# RFTN1 – Raftlin, lipid raft linker 1 in Sus scrofa [F1RS76]

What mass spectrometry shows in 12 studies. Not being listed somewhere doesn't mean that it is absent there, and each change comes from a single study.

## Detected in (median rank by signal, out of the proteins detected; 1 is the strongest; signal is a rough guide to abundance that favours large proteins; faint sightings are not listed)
  anterior pituitary cells: rank 1300 of 6400 (1 study)
  lung: rank 1600 of 6100 (1 study)
  lung: rank 1800 of 4600 (1 study)
  proximal colon: rank 1700 of 3500 (1 study)
  longissimus dorsi muscle: rank 2100 of 5100 (1 study)
  heart left ventricle: rank 1800 of 3500 (1 study)
  pituitary gland: rank 3000 of 6400 (1 study)
  kidney: rank 2200 of 3300 (1 study)
  left ventricle: rank 2700 of 5000 (1 study)
  endometrium: rank 2800 of 5100 (1 study)
  right ventricle: rank 2800 of 5000 (1 study)
  liver: rank 3300 of 5600 (1 study)
  left atrium: rank 3200 of 5200 (1 study)
  pancreas: rank 4100 of 6000 (1 study)

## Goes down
  6 months vs 0 months old, large-body Lijiang pigs — longissimus dorsi muscle of large-body Lijiang pigs — 2.4× (n=3)
  6 months vs 0 months old, small-body Lijiang pigs — longissimus dorsi muscle of small-body Lijiang pigs — 3× (n=3)